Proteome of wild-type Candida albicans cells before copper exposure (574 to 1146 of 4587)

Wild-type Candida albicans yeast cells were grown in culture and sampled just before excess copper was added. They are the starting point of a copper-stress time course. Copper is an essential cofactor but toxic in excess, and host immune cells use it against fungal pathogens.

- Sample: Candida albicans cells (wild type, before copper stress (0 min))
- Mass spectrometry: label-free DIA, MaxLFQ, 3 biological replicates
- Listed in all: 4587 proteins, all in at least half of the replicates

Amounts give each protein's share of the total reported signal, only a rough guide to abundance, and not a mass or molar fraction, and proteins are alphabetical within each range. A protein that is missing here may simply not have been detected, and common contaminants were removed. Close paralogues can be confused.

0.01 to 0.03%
Gene	Protein
AAT21	Aspartate aminotransferase
AAT22	Aspartate aminotransferase
ABP1	Abp1p
ADE1	Phosphoribosylaminoimidazole-succinocarboxamide synthase
ADE2	Phosphoribosylaminoimidazole carboxylase
ADE4	Amidophosphoribosyltransferase
ADE8	Phosphoribosylglycinamide formyltransferase
ADH5	Adh5p
AGM1	Phosphoacetylglucosamine mutase
AHA1	Aha1p
AIP2	D-2-hydroxyglutarate dehydrogenase, mitochondrial
ALB1	Ribosome biogenesis protein ALB1
ALO1	D-arabinono-1,4-lactone oxidase
APA2	Bifunctional AP-4-A phosphorylase/ADP sulfurylase
APR1	Aspartate protease
ARC40	Actin-related protein 2/3 complex subunit
ARD	D-arabinitol 2-dehydrogenase [ribulose-forming]
ARP3	Actin-related protein 3
ARP7	Uncharacterized protein
BAT21	Branched-chain-amino-acid aminotransferase
BCY1	cAMP-dependent protein kinase regulatory subunit
CAALFM_C100210CA	Glucose-signaling factor 2
CAALFM_C100700WA	Complex 1 LYR protein domain-containing protein
CAALFM_C101490WA	Mitochondrial outer membrane protein OM14 C-terminal domain-containing protein
CAALFM_C101590CA	DNA-directed RNA polymerase subunit beta
CAALFM_C102240WA	Importin-95
CAALFM_C102290CA	ATP synthase complex assembly protein
CAALFM_C103280WA	Small ribosomal subunit protein mS35
CAALFM_C104370CA	Small ribosomal subunit protein bS18m
CAALFM_C104600CA	Uncharacterized protein
CAALFM_C105180CA	Uncharacterized protein
CAALFM_C106070WA	Mitochondrial 37S ribosomal protein MRPS12
CAALFM_C106480CA	PRA1 family protein
CAALFM_C108080CA	NADH dehydrogenase [ubiquinone] 1 alpha subcomplex subunit 13
CAALFM_C108110WA	TOG domain-containing protein
CAALFM_C108520CA	Large ribosomal subunit protein mL40
CAALFM_C108690WA	Succinate dehydrogenase assembly factor 2, mitochondrial
CAALFM_C109330WA	Translation machinery-associated protein 16
CAALFM_C110820CA	aspartyl aminopeptidase
CAALFM_C111120CA	Protein GVP36
CAALFM_C113030CA	cysteine--tRNA ligase
CAALFM_C113690CA	SNAP receptor
CAALFM_C114320CA	oxaloacetate tautomerase
CAALFM_C114450CA	Xaa-Pro dipeptidase
CAALFM_C114500CA	Polyamine acetyltransferase
CAALFM_C200790CA	Diacylglycerol kinase
CAALFM_C201030WA	Mitochondrial 54S ribosomal protein YmL47
CAALFM_C201740CA	Large ribosomal subunit protein mL60
CAALFM_C202000WA	Vacuolar protein sorting-associated protein 74
CAALFM_C202170WA	Uncharacterized protein
CAALFM_C202270CA	Small ribosomal subunit protein uS8m
CAALFM_C202410WA	Endoplasmic reticulum transmembrane protein
CAALFM_C202540WA	rRNA biogenesis protein RRP5
CAALFM_C203410WA	SED5-binding protein 3
CAALFM_C203950WA	Large ribosomal subunit protein bL28m
CAALFM_C204080WA	Uncharacterized protein
CAALFM_C204490WA	DUF1014-domain-containing protein
CAALFM_C204570WA	rRNA-processing protein EBP2
CAALFM_C204820WA	rRNA methyltransferase 1, mitochondrial
CAALFM_C205160CA	PUM-HD domain-containing protein
CAALFM_C205290CA	GOLD domain-containing protein
CAALFM_C205300CA	Mitochondrial 37S ribosomal protein MRPS35
CAALFM_C205750WA	Ribosome biogenesis protein NOP53
CAALFM_C207010WA	DUF1682 family protein
CAALFM_C207030CA	Mitochondrial 54S ribosomal protein MRPL50
CAALFM_C207420WA	Sedoheptulose-bisphosphatase
CAALFM_C207680WA	Large ribosomal subunit protein uL5m
CAALFM_C208620WA	MINDY deubiquitinase domain-containing protein
CAALFM_C208650WA	Zinc finger CHCC-type domain-containing protein
CAALFM_C208840WA	Multifunctional methyltransferase subunit trm112
CAALFM_C209040WA	SAP domain-containing protein
CAALFM_C209600CA	DUF866-domain-containing protein
CAALFM_C209650WA	RRM domain-containing protein
CAALFM_C209970CA	Glucosamine/galactosamine-6-phosphate isomerase domain-containing protein
CAALFM_C210670WA	Ubiquitin domain-containing protein DSK2
CAALFM_C210860CA	Uroporphyrinogen decarboxylase
CAALFM_C301520CA	Zinc finger CCCH domain-containing protein 15
CAALFM_C301560WA	RNA helicase
CAALFM_C301720CA	Coatomer subunit alpha
CAALFM_C301850WA	Mitochondrial 37S ribosomal protein MRP1
CAALFM_C305150WA	RRM domain-containing protein
CAALFM_C305880CA	RRM domain-containing protein
CAALFM_C306050CA	Uncharacterized protein
CAALFM_C306970WA	Signal recognition particle subunit SRP68
CAALFM_C307420WA	Eukaryotic translation initiation factor 3 subunit H
CAALFM_C400660WA	Mitochondrial 37S ribosomal protein MRPS17
CAALFM_C403040WA	DNA-directed RNA polymerases I, II, and III subunit RPABC5
CAALFM_C403400WA	NADH-ubiquinone oxidoreductase 9.5 kDa subunit
CAALFM_C403410WA	Mitochondrial 54S ribosomal protein YmL22
CAALFM_C403850WA	FG-nucleoporin
CAALFM_C404160WA	HotDog ACOT-type domain-containing protein
CAALFM_C404820CA	Mitochondrial 54S ribosomal protein YmL11
CAALFM_C404870CA	mRNA decay factor PAT1 domain-containing protein
CAALFM_C405630WA	DNA-directed RNA polymerase II subunit RPB3
CAALFM_C405810WA	J domain-containing protein
CAALFM_C406170CA	Translation machinery-associated protein 20
CAALFM_C406680CA	GYF domain-containing protein
CAALFM_C406850CA	Methionine aminopeptidase
CAALFM_C500080CA	Coatomer subunit epsilon
CAALFM_C500130CA	Large ribosomal subunit protein uL14m
CAALFM_C500310CA	Uncharacterized protein
CAALFM_C500790CA	Nrd1 complex RNA-binding subunit
CAALFM_C500820WA	Large ribosomal subunit protein mL46
CAALFM_C501050CA	Mitochondrial 54S ribosomal protein IMG1
CAALFM_C501230CA	Glucose-6-phosphate 1-epimerase
CAALFM_C501410CA	ER membrane protein complex subunit 1
CAALFM_C502140CA	Pyridoxal 5'-phosphate synthase
CAALFM_C502590CA	Uncharacterized protein
CAALFM_C503550WA	Nucleoporin
CAALFM_C503700CA/DPH5	Diphthine methyl ester synthase 2
CAALFM_C505250CA	Small ribosomal subunit protein uS7m
CAALFM_C505270CA	Uncharacterized protein
CAALFM_C601980CA	Small ribosomal subunit protein uS11m
CAALFM_C602370CA	Small ribosomal subunit protein mS29
CAALFM_C602470WA	Signal recognition particle subunit SRP72
CAALFM_C602480WA	NADP-dependent alcohol dehydrogenase
CAALFM_C602690CA	RRM domain-containing protein
CAALFM_C602740WA	NADH dehydrogenase [ubiquinone] 1 beta subcomplex subunit 9
CAALFM_C603320WA	Antisense-enhancing sequence 1
CAALFM_C603730CA	Mitochondrial 37S ribosomal protein MRP4
CAALFM_C603960WA	Dipeptidyl peptidase 3
CAALFM_C604100WA	Phosphatidylinositol-binding protein
CAALFM_C604280WA	Ubiquitin-conjugating enzyme E2 1
CAALFM_C604290WA	NTF2 domain-containing protein
CAALFM_C700250CA	RRM domain-containing protein
CAALFM_C701020CA	Mitochondrial 37S ribosomal protein MRPS16
CAALFM_C701650WA	Transcription factor TFIIIC subunit
CAALFM_C702120CA	Mitochondrial 54S ribosomal protein MRP49
CAALFM_C702460CA	GPN-loop GTPase
CAALFM_C702480WA	Cytochrome c oxidase assembly protein COX20, mitochondrial
CAALFM_C702780WA	Ran guanyl-nucleotide exchange factor
CAALFM_C703000CA	Large ribosomal subunit protein bL21m
CAALFM_C703800WA	Protein RER1
CAALFM_C703830CA	Uncharacterized protein
CAALFM_C704140CA	Uncharacterized protein
CAALFM_C704210CA	Cysteine synthase 1
CAALFM_CR00570WA	Trans-hexaprenyltranstransferase
CAALFM_CR01070WA	Uncharacterized protein
CAALFM_CR01370CA	Mitochondrial 37S ribosomal protein MRPS28
CAALFM_CR02610CA	FG-nucleoporin
CAALFM_CR02620CA	NADH-ubiquinone oxidoreductase
CAALFM_CR03600CA	Coatomer subunit zeta
CAALFM_CR04140WA	Small ribosomal subunit protein uS4m
CAALFM_CR04170WA	Nucleolar protein 2
CAALFM_CR04580WA	Large ribosomal subunit protein bL32m
CAALFM_CR04650WA	Tubulin-specific chaperone A
CAALFM_CR05150WA	Large ribosomal subunit protein mL53
CAALFM_CR07760WA	Small ribosomal subunit protein uS19m
CAALFM_CR08000CA	Aminotransferase class I/classII large domain-containing protein
CAALFM_CR09010CA	Cystathionine beta-lyase
CAALFM_CR09640CA	Translation machinery-associated protein 7
CAALFM_CR09670CA	S-formylglutathione hydrolase
CAALFM_CR10750CA	Zinc finger C2H2 LYAR-type domain-containing protein
CAALFM_CR10830CA	Mitochondrial 54S ribosomal protein YmL25
CDC3	Septin
CDC42	Cell division control protein 42 homolog
CDC68	FACT complex subunit SPT16
CDR1	Pleiotropic ABC efflux transporter of multiple drugs CDR1
CDR4	Cdr4p
CHC1	Clathrin heavy chain
CKA2	Casein kinase II subunit alpha
CMP1	Serine/threonine-protein phosphatase
CPY1	Carboxypeptidase
CRM1	Exportin
CSH1	Csh1p
CSP37	Csp37p
CTP1	Mitochondrial thiamine pyrophosphate carrier 1
CYB5	Cyb5p
CYP5	Peptidyl-prolyl cis-trans isomerase
DHH1	ATP-dependent RNA helicase DHH1
DNM1	dynamin GTPase
DRS1	ATP-dependent RNA helicase DRS1
ECM17	Sulfite reductase [NADPH] subunit beta
EFG1	Enhanced filamentous growth protein 1
EHT1	Medium-chain fatty acid ethyl ester synthase/esterase
EIS1	Eisosome protein 1
EMF1	Uncharacterized protein
EMP24	Emp24p
ENP1	SnoRNA-binding rRNA-processing protein
ENT3	Ent3p
ERB1	Ribosome biogenesis protein ERB1
ERG1	Squalene epoxidase ERG1
ERG2	C-8 sterol isomerase ERG2
ERG251	Erg251p
ERG4	Delta(24(24(1)))-sterol reductase
ERG5	C-22 sterol desaturase ERG5
ERG9	Squalene synthase ERG9
ERP5	Erp5p
ERV25	Endoplasmic reticulum vesicle protein 25
ERV29	Erv29p
ETT1	Enhancer of translation termination 1
FAD2	Fad2p
FBP1	fructose-bisphosphatase
FES1	Hsp70 nucleotide exchange factor FES1
FET31	Fet31p
FET34	Ferroxidase
FHL1	Fork-head transcriptional regulator FHL1
FUM11	fumarate hydratase
FUR1	uracil phosphoribosyltransferase
FYV4	Small ribosomal subunit protein mS41
GAP4	S-adenosylmethionine permease GAP4
GCD7	Translation initiation factor eIF2B subunit beta
GCF1	Gcf1p
GCN3	Translation initiation factor eIF2B subunit alpha
GCV1	Aminomethyltransferase
GCV2	Glycine cleavage system P protein
GDA1	Guanosine-diphosphatase
GDH2	NAD-specific glutamate dehydrogenase
GDH3	Glutamate dehydrogenase
GDI1	Rab GDP dissociation inhibitor
GET3	ATPase GET3
GLO1	Lactoylglutathione lyase
GLR1	Glutathione reductase
GLT1	Glutamate synthase [NADH]
GPH1	Alpha-1,4 glucan phosphorylase
GPX31	Glutathione peroxidase
GRE3	D-xylose reductase [NAD(P)H]
GRX3	Monothiol glutaredoxin
GSY1	Glycogen [starch] synthase
GUT2	Glycerol-3-phosphate dehydrogenase
GVP36	Gvp36p
HBR1	Adenylate kinase isoenzyme 6 homolog HBR1
HCH1	Hch1p
HEM15	Ferrochelatase
HIS4	Histidine biosynthesis trifunctional protein
HIS5	histidinol-phosphate transaminase
HIS7	Imidazole glycerol phosphate synthase hisHF
HMG1	3-hydroxy-3-methylglutaryl-coenzyme A reductase 1
HOM3	Aspartokinase
HRT2	Sugar phosphate phosphatase
HSP104	Chaperone ATPase
IDP1	Isocitrate dehydrogenase [NADP]
IFR2	Ifr2p
ILV1	Threonine dehydratase
IMG2	Large ribosomal subunit protein mL49
IRC22-1	Increased recombination centers protein 22-1
IWS1	Transcription factor IWS1
KEM1	5'-3' exoribonuclease 1
KTI12	Kti12p
LAP41	Metalloaminopeptidase
LCB2	serine C-palmitoyltransferase
LEU42	2-isopropylmalate synthase
LIG1	tRNA ligase
LKH1	Leucine aminopeptidase 2
LOS1	Exportin-T
LSM1	U6 snRNA-associated Sm-like protein LSm1
LSM4	LSM complex subunit LSM4
LSM7	Sm-like protein
LYS2	Alpha-aminoadipate reductase
MAK21	RNA-binding ribosome biosynthesis protein
MAP2	Methionine aminopeptidase 2
MDJ1	DnaJ homolog 1, mitochondrial
MET14	Adenylyl-sulfate kinase
MET15	Homocysteine/cysteine synthase
MHR1	Large ribosomal subunit protein mL67
MIA40	Mitochondrial intermembrane space import and assembly protein 40
MLS1	Malate synthase
MLT1	Multiple drug resistance-associated protein-like transporter 1
MRP20	Large ribosomal subunit protein uL23m
MRP21	Mitochondrial 37S ribosomal protein MRP21
MRPL10	Mitochondrial 54S ribosomal protein YmL10/YmL18
MRPL19	Large ribosomal subunit protein uL11m
MRPL3	Mitochondrial 54S ribosomal protein YmL3
MRPL33	Large ribosomal subunit protein uL30m
MRPL36	Mitochondrial 54S ribosomal protein YmL36
MRPL4	Large ribosomal subunit protein uL29m
MRPL40	Mitochondrial 54S ribosomal protein YmL40
MRPL51	Large ribosomal subunit protein mL43
MRPL6	Mitochondrial 54S ribosomal protein YmL16
MRPL8	Mitochondrial 54S ribosomal protein YmL8
MRPS9	Small ribosomal subunit protein uS9m
MSS116	ATP-dependent RNA helicase MSS116, mitochondrial
MYO2	Myosin 2
NAD1	NADH-ubiquinone oxidoreductase chain 1
NAM7	ATP-dependent RNA helicase
NAN1	Nan1p
NAT10	RNA cytidine acetyltransferase
NAT5	Peptide alpha-N-acetyltransferase subunit
NCP1	NADPH--cytochrome P450 reductase
NEP1	Ribosomal RNA small subunit methyltransferase NEP1
NHP2	H/ACA ribonucleoprotein complex subunit 2
NIP7	60S ribosome subunit biogenesis protein NIP7
NMD3	60S ribosomal export protein NMD3
NMT1	Glycylpeptide N-tetradecanoyltransferase
NOC4	Ribosome biosynthesis protein
NOG2	Nucleolar GTP-binding protein 2
NOP10	H/ACA ribonucleoprotein complex subunit NOP10
NOP12	Nucleolar protein 12
NOP4	mRNA-binding ribosome biosynthesis protein
NSP1	Nucleoporin NSP1
NUO4	Uncharacterized protein
OSM1	Fumarate reductase
OST1	Dolichyl-diphosphooligosaccharide--protein glycosyltransferase subunit 1
PDX3	pyridoxal 5'-phosphate synthase
PGA45	Predicted GPI-anchored protein 45
PGA52	Probable circularly permuted 1,3-beta-glucanase PGA52
PGA63	Protein transport protein SEC31
PHM7	Phm7p
PHO84	Phosphate transporter
PMT1	Dolichyl-phosphate-mannose--protein mannosyltransferase 1
PNO1	Pre-rRNA-processing protein PNO1
POB3	FACT complex subunit POB3
PPR4	Mitochondrial 15S rRNA processing factor CCM1
PR26	26S proteasome regulatory subunit 6B homolog
PRE10	Proteasome subunit alpha type
PRE4	Proteasome subunit beta
PRE5	Proteasome subunit alpha type
PRE7	Proteasome subunit beta
PRE8	Proteasome subunit alpha type
PRE9	Proteasome subunit alpha type
PRN4	Prn4p
PRO2	glutamate-5-semialdehyde dehydrogenase
PRO3	Pyrroline-5-carboxylate reductase
PRS1	ribose-phosphate diphosphokinase
PST1	NAD(P)H quinone oxidoreductase PST1
PTC2	protein-serine/threonine phosphatase
PUP2	Proteasome subunit alpha type
PUP3	Proteasome subunit beta
PWP1	rRNA-processing protein
QCR10	Cytochrome b-c1 complex subunit 10, mitochondrial
QCR6	Cytochrome b-c1 complex subunit 6, mitochondrial
RAD23	UV excision repair protein RAD23
RAS1	Ras-like protein 1
RBK1	Ribokinase
RET2	Coatomer subunit delta
RFA1	Replication protein A subunit
RFA3	Replication factor A protein 3
RIB3	3,4-dihydroxy-2-butanone 4-phosphate synthase
RIB4	6,7-dimethyl-8-ribityllumazine synthase
RNA1	GTPase-activating protein
RPA135	DNA-directed RNA polymerase subunit beta
RPA190	DNA-directed RNA polymerase subunit
RPA34	DNA-directed RNA polymerase I subunit
RPB4	DNA-directed RNA polymerase II subunit
RPL40B	Large ribosomal subunit protein eL40
RPN1	26S proteasome regulatory subunit RPN1
RPN11	Proteasome regulatory particle lid subunit
RPN12	Proteasome regulatory particle lid subunit
RPN13	Proteasome regulatory particle lid subunit
RPN3	Proteasome regulatory particle lid subunit
RPN5	Proteasome regulatory particle lid subunit
RPN6	Proteasome regulatory particle lid subunit
RPN7	Proteasome regulatory particle lid subunit
RPN9	Proteasome regulatory particle lid subunit
RPO21	DNA-directed RNA polymerase subunit
RPO26	DNA-directed RNA polymerases I, II, and III subunit RPABC2
RPO41	DNA-directed RNA polymerase
RPT1	26S proteasome regulatory subunit 7 homolog
RPT2	26S proteasome regulatory subunit 4 homolog
RPT5	26S proteasome regulatory subunit 6A
RRP3	ATP-dependent rRNA helicase RRP3
RRP8	Ribosomal RNA-processing protein 8
RRS1	Ribosome biogenesis regulatory protein
RSC8	Chromatin structure-remodeling complex protein RSC8
RSM10	Small ribosomal subunit protein uS10m
RSM25	Small ribosomal subunit protein mS23
RVB2	RuvB-like helicase 2
RVS161	Regulator of cytoskeleton and endocytosis RVS161
SAM4	S-adenosylmethionine-homocysteine S-methyltransferase
SAP9	Secreted aspartic protease 9
SAS10	rRNA-processing protein
SCL1	Proteasome subunit alpha type
SCO1	Cu-binding protein
SCS7	Ceramide very long chain fatty acid hydroxylase
SDA1	Protein SDA1
SEC13	Protein transport protein SEC13
SEC24	Protein transport protein SEC24
SEC26	Coatomer subunit beta
SEC27	Coatomer subunit beta'
SEC4	Ras-related protein SEC4
SEC62	Translocation protein SEC62
SEC63	Protein-transporting protein
SHP1	Protein phosphatase regulator
SLC1	1-acyl-sn-glycerol-3-phosphate acyltransferase
SLP2	Slp2p
SNL1	Snl1p
SOD1	Superoxide dismutase [Cu-Zn]
SOD2	Superoxide dismutase
SOF1	rRNA-processing protein
SOL3	6-phosphogluconolactonase-like protein
SPA2	Spa2p
SPC97	Spindle pole body component
SPF1	Ion-transporting P-type ATPase
SPT4	Transcription elongation factor SPT4
SPT5	Transcription elongation factor SPT5
SPT6	Transcription elongation factor SPT6
SRG1	Phosphatidyl synthase
SRP40	Srp40p
SRP54	Signal recognition particle 54 kDa protein
SSO2	Protein transport protein SSO2
STE24	CAAX prenyl protease
TCB3	Uncharacterized protein
TCP1	T-complex protein 1 subunit alpha
TFS1	Tfs1p
THR1	Homoserine kinase
TIF35	Eukaryotic translation initiation factor 3 subunit G
TIM10	Mitochondrial import inner membrane translocase subunit
TIM17	Mitochondrial import inner membrane translocase subunit TIM17
TIM23	Mitochondrial import inner membrane translocase subunit TIM23
TOM7	Tom7p
TPD3	Protein phosphatase 2A structural subunit
TPS2	Trehalose-phosphatase
TRM2	tRNA (uracil(54)-C(5))-methyltransferase
TRP2	anthranilate synthase
TRP3	Multifunctional tryptophan biosynthesis protein
TSR1	Tsr1p
TSR2	Tsr2p
TTR1	Dithiol glutaredoxin
UAP1	UDP-N-acetylglucosamine diphosphorylase
UBA1	Ubiquitin-activating enzyme E1 1
UBC9	SUMO-conjugating enzyme UBC9
UBP6	Ubiquitin carboxyl-terminal hydrolase
UGA1	4-aminobutyrate aminotransferase
URA3	Orotidine 5'-phosphate decarboxylase
URA4	dihydroorotase
URA9	Dihydroorotate dehydrogenase (quinone), mitochondrial
UTP10	U3 small nucleolar RNA-associated protein 10
UTP8	Utp8p
UTP9	Utp9p
VAC8	Vacuolar protein 8
VMA10	V-type proton ATPase subunit G
VMA13	V-type proton ATPase subunit H
VMA6	V-type proton ATPase subunit
VMA7	V-type proton ATPase subunit F
VPS1	Vacuolar protein sorting-associated protein 1
VRG4	GDP-mannose transporter
WBP1	Dolichyl-diphosphooligosaccharide--protein glycosyltransferase subunit WBP1
WH11	Wh11p
WRS1	Tryptophan--tRNA ligase, cytoplasmic
YKT6	Synaptobrevin homolog YKT6
YME1	I-AAA protease
YML6	Large ribosomal subunit protein uL4m
YPT1	Rab family GTPase
YPT31	Rab family GTPase

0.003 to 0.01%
Gene	Description
ABP140	tRNA N(3)-methylcytidine methyltransferase
AGE3	Age3p
ARC15	Actin-related protein 2/3 complex subunit 5
ARC19	Actin-related protein 2/3 complex subunit 4
ARO7	Chorismate mutase
ARP2	Actin-related protein 2
ARP9	Arp9p
ATG27	Autophagy-related protein 27
BCP1	Protein BCP1
BNA31	Kynurenine--oxoglutarate transaminase
BUD7	Exomer complex subunit
CAALFM_C100450CA	MICOS complex subunit MIC19
CAALFM_C102970WA	Aminotransferase class V domain-containing protein
CAALFM_C103600WA	Dolichyl-diphosphooligosaccharide--protein glycosyltransferase subunit delta
CAALFM_C104990CA	C3H1-type domain-containing protein
CAALFM_C107630WA	Monothiol glutaredoxin-5, mitochondrial
CAALFM_C107690CA	Importin-alpha export receptor
CAALFM_C110880WA	SnoRNA-binding rRNA-processing protein
CAALFM_C112680WA	Ribosome biosynthesis protein
CAALFM_C113720WA	DUF4110 domain-containing protein
CAALFM_C200360CA	Xaa-Pro aminopeptidase
CAALFM_C200700WA	M-AAA protease subunit
CAALFM_C201220WA	Nuclear pore protein
CAALFM_C202720WA	Importin N-terminal domain-containing protein
CAALFM_C203130WA	Protein-arginine N-methyltransferase
CAALFM_C205800CA	GRIP domain-containing protein
CAALFM_C207140WA	Phosphoric monoester hydrolase
CAALFM_C207220WA	Proteasome assembly chaperone 2
CAALFM_C209830CA	Complex I-B15
CAALFM_C300640WA	Glutamate decarboxylase
CAALFM_C301420CA	Oleate-induced peroxisomal protein POX18
CAALFM_C306920WA	Phosphomutase
CAALFM_C307700WA	Serine hydrolase
CAALFM_C401820CA	ribose-phosphate diphosphokinase
CAALFM_C405010WA	Ribosome assembly protein 4
CAALFM_C405860WA	Prefoldin subunit 4
CAALFM_C501110WA	OTU domain-containing protein
CAALFM_C501870WA	Peptide alpha-N-acetyltransferase complex A subunit
CAALFM_C502020CA	GPN-loop GTPase 2
CAALFM_C502210WA	Golgi to ER traffic protein 4
CAALFM_C503100CA	Uncharacterized protein
CAALFM_C503410CA	Mitochondrial 54S ribosomal protein YmL20
CAALFM_C504530WA	Mitochondrial 37S ribosomal protein RSM26
CAALFM_C505340WA	Uncharacterized protein
CAALFM_C603210CA	DNA-directed RNA polymerase III subunit RPC6
CAALFM_C700150WA	Ribulose-phosphate 3-epimerase
CAALFM_C700430WA	ferric-chelate reductase (NADPH)
CAALFM_C701350CA	Protein ATP11, mitochondrial
CAALFM_CR00430CA	BolA-like protein
CAALFM_CR01490CA	Protein transport protein Sec61 subunit beta
CAALFM_CR08050CA	Ca3427-like PBP 2 domain-containing protein
CAALFM_CR08430WA	Vacuolar protein 14 C-terminal Fig4-binding domain-containing protein
CAALFM_CR09110CA	NADH-cytochrome b5 reductase
CAALFM_CR09310WA	Protein-lysine N-methyltransferase
CAALFM_CR09330CA	Uncharacterized protein
CAALFM_CR09500CA	ATP-dependent kinase
CAALFM_CR10400WA	Peptide alpha-N-acetyltransferase complex A subunit
CGA1	FAR1 domain-containing protein
CKA1	Casein kinase II subunit alpha
COQ5	2-methoxy-6-polyprenyl-1,4-benzoquinol methylase, mitochondrial
COQ6	Ubiquinone biosynthesis monooxygenase COQ6, mitochondrial
COX7	Cytochrome c oxidase subunit VII
CSH3	Csh3p
DBP10	ATP-dependent RNA helicase DBP10
DIM1	rRNA adenine N(6)-methyltransferase
DQD1	Catabolic 3-dehydroquinase
ERG12	Mevalonate kinase
FRE10	ferric-chelate reductase (NADPH)
FTR2	Ftr2p
GCD2	Translation initiation factor eIF2B subunit delta
GCD6	Translation initiation factor eIF2B subunit epsilon
GCN20	AAA family ATPase
GCR3	Nuclear cap-binding protein complex subunit 1
GGA2	Phosphatidylinositol 4-phosphate-binding protein
GLO3	ADP-ribosylation factor GTPase-activating protein
GNP1	Amino acid transporter
HGH1	Hgh1p
IDP2	Isocitrate dehydrogenase [NADP]
IFE2	Ife2p
KRR1	KRR1 small subunit processome component
MAS1	mitochondrial processing peptidase
MCA1	Metacaspase-1
MET13	Methylenetetrahydrofolate reductase (NAD(P)H)
MNN26	Alpha-1,2-mannosyltransferase MNN26
MPP10	U3 small nucleolar ribonucleoprotein protein MPP10
MRD1	Multiple RNA-binding domain-containing protein 1
MRP8	Mrp8p
MRPL27	Mitochondrial 54S ribosomal protein YmL27
MSU1	Msu1p
MXR1	peptide-methionine (S)-S-oxide reductase
MZM1	Mitochondrial zinc maintenance protein 1, mitochondrial
NAB3	Nab3p
NAD3	NADH-ubiquinone oxidoreductase chain 3
NCE103	Carbonic anhydrase
NOP9	Nucleolar protein 9
NUP84	Nuclear pore complex protein
OSH4	Oxysterol-binding protein
PAM16	Mitochondrial import inner membrane translocase subunit TIM16
PAM17	Presequence translocated-associated motor subunit PAM17, mitochondrial
PBS2	mitogen-activated protein kinase kinase
PHB1	
PHB2	Prohibitin
PIN3	Pin3p
PLB3	Lysophospholipase
POX1-3	Acyl-coenzyme A oxidase
PRD1	Metalloendopeptidase
PRE2	Proteasome subunit beta
PRE3	Proteasome subunit beta
PSP2	RRM domain-containing protein
PTR22	Ptr22p
REI1	Rei1p
RPB11	DNA-directed RNA polymerase II core subunit
RPB8	DNA-directed RNA polymerases I, II, and III subunit RPABC3
RPF1	rRNA-binding ribosome biosynthesis protein
RRP9	Rrp9p
SDS24	Protein SDS23
SEC18	Vesicular-fusion protein SEC18
SEC65	Signal recognition particle SEC65 subunit
SEC72	Sec63 complex subunit
SEP7	Septation protein 7
SER2	phosphoserine phosphatase
SLA2	Sla2p
SMD1	Small nuclear ribonucleoprotein Sm D1
SMI1	Smi1p
SNF12	Uncharacterized protein
SOU1	Sorbose reductase SOU1
SRV2	Adenylyl cyclase-associated protein
STH1	RSC chromatin remodeling complex ATPase subunit
TAF60	TBP-associated factor 6
TRP99	Trp99p
UBP1	Ubiquitin carboxyl-terminal hydrolase
UTP22	U3 small nucleolar RNA-associated protein 22
VPH1	V-type proton ATPase subunit a
VTC3	Vacuolar transporter chaperone
YHM2	Mitochondrial thiamine pyrophosphate carrier 1
YIM1	Yim1p
YMC1	Mitochondrial thiamine pyrophosphate carrier 1
YOR1	ATP-binding cassette transporter
YPT52	Rab family GTPase